**Kcna3 Potassium voltage-gated channel subfamily A member 3, Rattus norvegicus**

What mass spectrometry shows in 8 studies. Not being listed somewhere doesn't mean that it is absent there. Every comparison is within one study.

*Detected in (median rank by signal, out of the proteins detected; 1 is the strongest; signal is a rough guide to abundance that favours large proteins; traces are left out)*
spinal cord — no. 2200 of 5700 (2 studies, 1300 to 3200)
hippocampus — no. 3500 of 8500 (2 studies, 2100 to 5000)
brain — no. 3100 of 5700 (2 studies, 1900 to 4300)
frontal cortex — no. 2900 of 4800 (1 study)
neurointermediate lobe of pituitary — no. 4700 of 6800 (1 study)